ACIN1, Apoptotic chromatin condensation inducer 1, Sus scrofa [A0A287ATL7]

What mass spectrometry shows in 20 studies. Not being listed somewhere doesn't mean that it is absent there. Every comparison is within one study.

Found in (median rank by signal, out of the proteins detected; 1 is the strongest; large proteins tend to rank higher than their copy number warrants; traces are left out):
  endometrium | no. 440 of 5100 (1 study)
  peripheral blood mononuclear cells | no. 550 of 2800 (1 study)
  pancreatic ductal organoids | no. 980 of 8300 (1 study)
  granulosa cells | no. 680 of 3700 (2 studies, 300 to 1000)
  airway leukocytes | no. 620 of 2400 (1 study)
  cecum | no. 800 of 3500 (1 study)
  ileum | no. 830 of 3300 (1 study)
  pancreas | no. 1500 of 6500 (2 studies, 1200 to 1900)
  heart left ventricle | no. 1300 of 3500 (1 study)
  proximal colon | no. 1500 of 3500 (1 study)
  right ventricle | no. 1800 of 5000 (1 study)
  left ventricle | no. 1800 of 5000 (1 study)
  lung lower lobe | no. 1400 of 3200 (1 study)
  breast | no. 1200 of 2200 (1 study)
  lung | no. 1800 of 4600 (1 study)
  duodenum | no. 1600 of 3500 (1 study)
  right atrium | no. 2000 of 5200 (1 study)
  left atrium | no. 2000 of 5200 (1 study)
  lung upper lobe | no. 1500 of 2900 (1 study)
  liver | no. 2100 of 5600 (1 study)
  jejunum | no. 1700 of 3500 (1 study)
  kidney | no. 1700 of 3300 (1 study)
  IPEC-J2 cells (Sus scrofa with Salmonella enterica) | no. 1300 of 2100 (1 study)
  anterior pituitary cells | no. 2300 of 6400 (1 study)
  IPEC-J2 cells | no. 1400 of 2000 (1 study)
  lung | no. 2000 of 4200 (2 studies, 880 to 3200)
  cerebral cortex | no. 3000 of 4600 (1 study)
  caudate nucleus | no. 3300 of 5100 (1 study)